MRPL44 (Large ribosomal subunit protein mL44), Homo sapiens (entries 1 to 252 of 756)

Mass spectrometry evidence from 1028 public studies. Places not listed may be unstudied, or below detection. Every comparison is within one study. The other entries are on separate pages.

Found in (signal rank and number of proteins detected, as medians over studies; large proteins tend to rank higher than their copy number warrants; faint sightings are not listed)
  rectal cancer  #340 of 4000 (1 study)
  NCI-H929 cells  #670 of 8500 (1 study)
  prostate tumor orthograft (Homo sapiens with Mus musculus)  #480 of 3000 (1 study)
  QH cells  #580 of 3500 (1 study)
  mammary xenograft tumor (Homo sapiens with Mus musculus)  #910 of 8100 (1 study)
  entorhinal cortex  #750 of 4800 (1 study)
  MEL202 R625G-DEG cells  #970 of 7900 (1 study)
  HEK293T cells (Homo sapiens with Severe acute respiratory syndrome coronavirus 2)  #800 of 5200 (1 study)
  HBLAK cells  #590 of 2400 (1 study)
  SW1710 cells  #610 of 2500 (1 study)
  iPSC-derived midbrain progenitor cells  #1000 of 6700 (1 study)
  JJN-3 cells  #1200 of 8400 (1 study)
  patient-derived tumoroids  #1100 of 6600 (1 study)
  proximal tubular epithelial cells  #1100 of 6400 (1 study)
  OV231 cells  #1100 of 7200 (1 study)
  myoblasts  #600 of 2000 (1 study)
  KM12 cells  #1000 of 5500 (2 studies, 880 to 1100)
  RT-112 cells  #690 of 2600 (1 study)
  293T cells (Homo sapiens with Severe acute respiratory syndrome coronavirus 2)  #1200 of 7600 (1 study)
  LS180 cells  #1600 of 11000 (1 study)
  RH36 cells  #980 of 4300 (1 study)
  prostate cancer organoids  #1300 of 7100 (1 study)
  KYSE-270 cells  #1400 of 8300 (1 study)
  OE33 cells  #1100 of 4600 (2 studies, 560 to 1600)
  N/TERT-1 keratinocytes  #1300 of 6900 (1 study)
  prostate cancer cells  #1400 of 7100 (3 studies, 680 to 1600)
  osteosarcoma cells  #1400 of 7100 (1 study)
  giant cell tumor of bone cells  #1400 of 7000 (1 study)
  PEO1 cells  #1300 of 6300 (1 study)
  BE(2)-C cells  #1200 of 5400 (2 studies, 1200 to 1300)
  VM-Cub-1 cells  #830 of 2400 (1 study)
  myospheres  #840 of 2500 (1 study)
  bladder cancer cell lines  #1200 of 4900 (1 study)
  NCI-H660 cells  #1700 of 9500 (1 study)
  A549 cells (Homo sapiens with Human adenovirus C serotype 5)  #1300 of 5600 (1 study)
  MD55A3 cells  #1600 of 7700 (1 study)
  A549 cells (Homo sapiens with Influenza A virus)  #1500 of 7100 (4 studies, 1400 to 2100)
  H4 cells  #1300 of 5100 (1 study)
  BxPC-3 cells  #1000 of 3400 (2 studies, 1000 to 1100)
  Calu-3 cells  #1600 of 7400 (2 studies, 980 to 2200)
  DKFZ-BT40 cells  #1400 of 5600 (1 study)
  fibroblasts (Homo sapiens with Human betaherpesvirus 5)  #1500 of 6900 (1 study)
  SW1463 cells  #1700 of 8600 (1 study)
  LS1034 cells  #1600 of 7900 (1 study)
  OKF6/TERT1 cells  #1200 of 4100 (1 study)
  HL-60 cells  #1400 of 5400 (5 studies, 1200 to 2100)
  Flp-In T-REx 293 cells  #1700 of 8300 (1 study)
  fibroblasts (Homo sapiens with human cytomegalovirus)  #1500 of 6600 (1 study)
  Patu-T cells  #990 of 2800 (1 study)
  NCI-H292 cells  #860 of 2000 (1 study)
  colon cancer cells  #1500 of 6100 (1 study)
  SU.86.86 cells  #1700 of 7900 (1 study)
  LNCaP cells  #1400 of 5000 (8 studies, middle half 1100 to 1900)
  cultured cancer cells  #1800 of 8300 (1 study)
  mobilized peripheral blood CD34+ cells  #1800 of 8300 (1 study)
  Ewing sarcoma xenograft tumors (Homo sapiens with Mus musculus)  #1500 of 5600 (1 study)
  Mast97 cells  #1900 of 8700 (1 study)
  MAST109 cells  #1900 of 8700 (1 study)
  HPAC cells  #1600 of 6100 (1 study)
  HepG2 cells  #1600 of 6200 (19 studies, middle half 1200 to 1800)
  neural progenitor cells  #1700 of 7300 (3 studies, 1600 to 2100)
  cardiac organoids  #1500 of 5200 (2 studies, 830 to 2100)
  kidney tubulointerstitium  #1700 of 6800 (1 study)
  QBI-293 cells  #1700 of 7000 (1 study)
  KM12C cells  #1700 of 6800 (1 study)
  NCI-H23 cells  #1500 of 5400 (2 studies)
  induced neurons  #1800 of 7600 (3 studies, 370 to 2600)
  glioblastoma primary cells  #1200 of 3200 (1 study)
  U-87 MG cells  #1800 of 7400 (3 studies, 1000 to 2200)
  RD cells  #1800 of 7700 (2 studies, 980 to 2700)
  TT cells  #1900 of 8100 (1 study)
  Caco-2 cells (Homo sapiens with Severe acute respiratory syndrome coronavirus 2)  #1500 of 5100 (4 studies, 1200 to 1800)
  urothelial cells  #1800 of 7500 (1 study)
  HSMM-C3 cells  #1300 of 4100 (1 study)
  293T cells  #1500 of 5400 (2 studies, 1200 to 1900)
  urothelial cells (Homo sapiens with BK polyomavirus)  #1800 of 7500 (1 study)
  jejunal enterocytes  #1700 of 6200 (1 study)
  CD4+ T cells  #1800 of 7700 (3 studies, 1600 to 3800)
  JHOC-5 cells  #1700 of 6900 (2 studies, 1400 to 2100)
  oocytes  #930 of 1900 (1 study)
  OECM-1 cells  #1700 of 6700 (1 study)
  vertebra bone marrow  #1600 of 5400 (1 study)
  HepAD38 cells  #1400 of 4400 (1 study)
  gastric cancer cell lines  #1800 of 7500 (1 study)
  A431 cells  #1900 of 7900 (3 studies, 1400 to 2400)
  urothelial tumor cells  #1300 of 3700 (1 study)
  jejunal enteroids  #1800 of 6700 (1 study)
  pancreatic cancer cells  #1700 of 6300 (3 studies, 1200 to 1700)
  GP2d cells  #1700 of 6200 (1 study)
  T2 cells  #1500 of 4700 (1 study)
  MCF7-TR cells  #1200 of 3100 (1 study)
  SK-N-BE(2)-C cells  #1500 of 4700 (1 study)
  germinal vesicle oocytes  #1700 of 6000 (1 study)
  KCNR cells  #2000 of 8700 (1 study)
  LNCaP AI cells  #1800 of 6700 (1 study)
  LUHMES cells  #1500 of 4700 (2 studies, 1000 to 2000)
  NCI-H1975 cells  #1900 of 7900 (1 study)
  AsPC-1 cells  #1600 of 5300 (2 studies, 1400 to 1800)
  BLM cells  #1900 of 7700 (1 study)
  colorectal cancer organoids  #1700 of 6200 (3 studies, 1300 to 1900)
  cancer-associated fibroblasts  #1800 of 6700 (2 studies, 1300 to 2300)
  BT12 cells  #1100 of 2400 (1 study)
  iPSC-derived cardiomyocytes  #1700 of 6100 (6 studies, 990 to 2700)
  Caco-2 cells  #1600 of 5200 (5 studies, 1100 to 3500)
  anterior lens capsule  #1600 of 5500 (1 study)
  acute myeloid leukemia cells  #1400 of 4300 (1 study)
  PSN1 cells  #2100 of 8900 (1 study)
  leukemic stem/progenitor cells  #2000 of 7800 (1 study)
  heart left ventricle  #1800 of 6800 (2 studies, 1300 to 2300)
  SK-N-BE(2) cells  #1800 of 6600 (2 studies, 1600 to 2000)
  cervical squamous cell carcinoma cells  #1800 of 6300 (1 study)
  iPSC-derived endothelial cells  #1800 of 6700 (1 study)
  MRC-5 cells (Homo sapiens with Simian adenovirus Y25 with Severe acute respiratory syndrome coronavirus 2)  #1700 of 5900 (1 study)
  osteoblasts  #1900 of 7100 (1 study)
  skin organoid epidermis  #1900 of 7100 (1 study)
  H441 cells  #1900 of 7600 (3 studies, 1000 to 2600)
  IMR-90 cells  #1900 of 7500 (1 study)
  HMC3 cells  #2000 of 8100 (2 studies, 1800 to 2300)
  peripheral blood AML blasts  #1700 of 5500 (1 study)
  Huh7 cells (Homo sapiens with Severe acute respiratory syndrome coronavirus 2)  #1700 of 5900 (2 studies, 1200 to 2300)
  Calu-3 cells (Homo sapiens with Severe acute respiratory syndrome coronavirus 2)  #1900 of 7400 (4 studies, 1200 to 2300)
  endothelial cells  #1500 of 4300 (1 study)
  Panc-1 cells  #1800 of 6200 (6 studies, 550 to 3400)
  HUVEC-CS cells  #1700 of 5900 (1 study)
  T-REx-293 cells  #1900 of 7100 (2 studies, 1500 to 2300)
  cultured breast cell line  #1900 of 6900 (1 study)
  MM.1S cells  #1700 of 5600 (8 studies, middle half 1500 to 2000)
  THP-1 macrophages (Homo sapiens with Vaccinia virus)  #1900 of 7200 (1 study)
  SNU-C5 cells (Homo sapiens with Escherichia coli)  #2200 of 9100 (1 study)
  SD-1 cells  #1700 of 5700 (1 study)
  SK-MEL-147 cells  #2000 of 8000 (1 study)
  MRC-5 cells  #1800 of 5900 (1 study)
  induced pluripotent stem cells  #2000 of 7500 (16 studies, middle half 1500 to 2200)
  embryonic stem cells  #1900 of 7200 (5 studies, 1000 to 2400)
  OE19 cells  #1300 of 3200 (1 study)
  embryoid bodies  #2000 of 7200 (1 study)
  iPSC-derived cardiac cells  #1900 of 6800 (1 study)
  renal proximal tubular epithelial cells  #2000 of 7500 (1 study)
  cancer cell lines  #1900 of 6900 (2 studies, 1000 to 2800)
  SH-SY5Y cells  #2000 of 7500 (12 studies, middle half 1800 to 2300)
  D283 Med cells  #2300 of 9600 (1 study)
  A549 cells (Homo sapiens with Influenza B virus)  #1700 of 5300 (1 study)
  jejunal mucosa  #1900 of 6400 (1 study)
  22Rv1 cells  #1700 of 5200 (7 studies, 1300 to 2900)
  HCT116 cells  #1800 of 5700 (29 studies, middle half 1500 to 2100)
  CD4+ CAR-T cells  #1700 of 5100 (1 study)
  MCF10A cells  #1800 of 6000 (8 studies, middle half 1700 to 2100)
  astrocytes (Homo sapiens with Human immunodeficiency virus 1 with Severe acute respiratory syndrome coronavirus 2)  #1700 of 5600 (1 study)
  HT-29 cells  #2000 of 7100 (6 studies, 1100 to 2800)
  fibroblasts (Homo sapiens with Murine respirovirus)  #2000 of 7300 (1 study)
  intestinal epithelial cell monolayers  #1700 of 5500 (1 study)
  Ramos cells  #1700 of 5500 (4 studies, 1200 to 2800)
  HFFF-TERT fibroblasts (Homo sapiens with human cytomegalovirus)  #1800 of 5800 (1 study)
  iPSC-derived dopaminergic neurons  #2200 of 8800 (1 study)
  SUIT-2.028 cells  #980 of 1700 (1 study)
  urothelial tumoroids  #1500 of 3800 (1 study)
  U2OS cells  #1700 of 5000 (19 studies, middle half 1400 to 2100)
  SK-N-BE(2) cells (Homo sapiens with Human alphaherpesvirus 3)  #1800 of 5600 (1 study)
  valve interstitial cells  #2100 of 7600 (1 study)
  MIA PaCa-2 cells  #1800 of 6100 (9 studies, middle half 1800 to 2000)
  SK-N-SH cells  #1400 of 3300 (1 study)
  renal proximal tubular epithelial cells (Homo sapiens with BK polyomavirus)  #2100 of 7500 (1 study)
  choroid plexus organoids  #1900 of 6300 (1 study)
  WaGa cells (Homo sapiens with Merkel cell polyomavirus)  #1500 of 4200 (1 study)
  SNU-C5 cells  #2100 of 8000 (1 study)
  granulosa cells  #1600 of 4600 (1 study)
  peripheral blood leukemia cells  #1800 of 5600 (3 studies, 1800 to 2200)
  2-cell embryo  #1900 of 6100 (1 study)
  HSC-6 cells  #1400 of 3200 (1 study)
  adipocytes  #1500 of 3700 (2 studies, 960 to 2000)
  MFM223 and MDA-MB-231 cells  #2000 of 6900 (1 study)
  enteroids  #1900 of 6300 (1 study)
  SaOS-2 cells  #1800 of 5400 (2 studies, 1600 to 2000)
  liver sinusoidal endothelial cells  #2000 of 6800 (1 study)
  iPSC-derived neural cells  #2200 of 8300 (1 study)
  induced hepatocytes  #1900 of 5900 (1 study)
  SeAx cells  #1400 of 3500 (1 study)
  DKFZ-BT66 cells  #1800 of 5700 (1 study)
  TIG-3 cells  #2000 of 6700 (1 study)
  OVCAR-3 cells  #2300 of 8700 (2 studies, 1600 to 3000)
  T47D cells  #1600 of 4300 (8 studies, middle half 1300 to 2000)
  mesenchymal stem cells  #1900 of 6300 (3 studies, 1500 to 3300)
  liver metastasis  #2100 of 7000 (1 study)
  Huh7 cells (Homo sapiens with SARS coronavirus)  #2000 of 6500 (1 study)
  skeletal muscle  #1400 of 3400 (4 studies, 960 to 2300)
  NLF cells  #1500 of 3600 (1 study)
  NUGC cells  #1200 of 2200 (1 study)
  SW1990 cells  #2100 of 7000 (1 study)
  Flp-In 293 cells  #2200 of 7700 (1 study)
  pancreatic cancer cell lines  #1500 of 3500 (1 study)
  oral squamous cell carcinoma tissue  #1000 of 1700 (1 study)
  differentiated neural progenitor cells  #1900 of 5900 (1 study)
  HEK293 Flp-In cells  #2300 of 8400 (1 study)
  iPS cells  #1500 of 3800 (4 studies, 1400 to 2600)
  A549-hACE2 cells (Homo sapiens with Severe acute respiratory syndrome coronavirus 2)  #2000 of 6700 (1 study)
  NBL-S cells  #1600 of 3900 (1 study)
  HFFF-TERT fibroblasts  #2100 of 6900 (2 studies, 1400 to 2800)
  HFFF-TERT fibroblasts (Homo sapiens with Vaccinia virus)  #2100 of 6900 (2 studies, 1400 to 2800)
  A549-ACE2 cells  #1900 of 5700 (3 studies, 1600 to 2500)
  BT-474 cells  #1900 of 5800 (4 studies, 1800 to 2800)
  retinal pigment epithelium  #2100 of 7100 (1 study)
  iPSC-derived cardiomyocyte differentiation culture  #1700 of 4400 (1 study)
  MO3.13 cells  #1200 of 2400 (2 studies, 1100 to 1400)
  double-positive cells  #1900 of 5800 (1 study)
  SCC-25 cells  #1400 of 3300 (1 study)
  MCF7 and T47D cells  #2200 of 7400 (1 study)
  BT40 cells  #1700 of 4600 (1 study)
  PeTa cells  #1500 of 3700 (1 study)
  LM3 cells  #1900 of 5300 (1 study)
  A549 cells  #2000 of 6300 (26 studies, middle half 1700 to 2400)
  limbal epithelial stem cells  #1600 of 4100 (1 study)
  astrocytes (Homo sapiens with Severe acute respiratory syndrome coronavirus 2)  #1900 of 5600 (1 study)
  SW620 cells  #2100 of 6500 (5 studies, 900 to 2200)
  MelJuSo cells  #1800 of 5000 (2 studies, 1700 to 2000)
  MDA-MB-415 cells  #1600 of 4000 (1 study)
  pericytes  #2100 of 6500 (1 study)
  iPSC-derived astrocytes  #2100 of 6800 (4 studies, 1100 to 3600)
  SW480 and SW620 cells  #1600 of 3700 (1 study)
  OV81.2 cells  #2200 of 7200 (1 study)
  N/TERT keratinocytes  #1800 of 4700 (1 study)
  SK-N-SH cells (Homo sapiens with West Nile virus)  #1500 of 3200 (1 study)
  craniopharyngioma  #1600 of 3600 (1 study)
  patient-derived glioblastoma cells  #1700 of 4100 (1 study)
  neurons  #2000 of 5800 (1 study)
  A549-ACE2 cells (Homo sapiens with Severe acute respiratory syndrome coronavirus 2)  #2000 of 5700 (3 studies, 1700 to 2300)
  LS174T cells  #1800 of 4700 (2 studies, 1700 to 1900)
  organotypic epidermis  #2100 of 6700 (1 study)
  CuFi-5 cells  #1600 of 3700 (1 study)
  A549-hACE2 cells  #2200 of 6700 (1 study)
  ME-1 cells  #2000 of 5800 (1 study)
  THP-1 cells (Homo sapiens with Semliki Forest virus)  #1900 of 4900 (1 study)
  Panc 10.05 cells  #2000 of 5500 (1 study)
  Huh7 cells (Homo sapiens with MERS coronavirus)  #2200 of 6900 (1 study)
  HFFF-TERT fibroblasts (Homo sapiens with Human betaherpesvirus 5)  #2300 of 7800 (1 study)
  EBC-1 cells  #2200 of 7100 (1 study)
  cultured adipocytes  #2100 of 6000 (1 study)
  ABC-1 cells  #1500 of 3300 (1 study)
  pericytes (Homo sapiens with Severe acute respiratory syndrome coronavirus 2)  #2100 of 6500 (1 study)
  A2780 cells  #2300 of 7300 (3 studies, 2200 to 2700)
  MV4-11 cells  #2100 of 6300 (6 studies, 1600 to 2400)
  GSC456 glioblastoma stem cells  #2200 of 7000 (1 study)
  MOLT-4 cells  #2000 of 5600 (2 studies, 1800 to 2200)
  H1299 cells  #2300 of 7300 (3 studies, 1700 to 2500)
  glioblastoma cells  #2100 of 6400 (5 studies, 1400 to 4300)
  pericytes (Homo sapiens with Human immunodeficiency virus 1 with Severe acute respiratory syndrome coronavirus 2)  #2200 of 6500 (1 study)
  endometrium  #1700 of 4000 (1 study)
  SUM159PT cells  #2000 of 5600 (5 studies, 1600 to 2200)
  A375R cells  #2000 of 5600 (1 study)
  HCC1937 cells  #1700 of 4100 (1 study)
  iPSC-derived neurons  #2200 of 6800 (6 studies, 1400 to 2700)
  SKM-1 cells  #2100 of 6000 (1 study)
  MDA-MB-468 cells  #2100 of 6200 (4 studies, 1500 to 2600)